**cysNC (Bifunctional enzyme CysN/CysC), Pseudomonas aeruginosa [O50274]**

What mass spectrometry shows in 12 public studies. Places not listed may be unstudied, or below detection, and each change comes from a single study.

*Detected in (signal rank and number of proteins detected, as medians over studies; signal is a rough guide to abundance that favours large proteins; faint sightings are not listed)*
- cultured cells (Pseudomonas aeruginosa with Pseudomonas phage phiKZ)	no. 390 of 3000 (2 studies, 370 to 420)
- cultured cells (Pseudomonas aeruginosa with Pseudomonas phage WCHPA-P1)	no. 450 of 3400 (1 study)
- cultured cells	no. 480 of 2800 (10 studies, middle half 380 to 640)
- intracellular in epithelial cells (Pseudomonas aeruginosa with Homo sapiens)	no. 790 of 4200 (1 study)